== Oryza sativa OsJ_20703 – fructokinase [A0A8J8YH07] ==

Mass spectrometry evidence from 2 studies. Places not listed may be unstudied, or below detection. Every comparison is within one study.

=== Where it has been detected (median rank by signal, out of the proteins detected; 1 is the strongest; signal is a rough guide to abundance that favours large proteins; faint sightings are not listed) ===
* leaf — no. 1000 of 7700 (2 studies, 640 to 1400)
* seed — no. 3400 of 6000 (1 study)

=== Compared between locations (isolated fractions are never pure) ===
* Oryza sativa; seed vs leaf: 3.5× lower (n=3)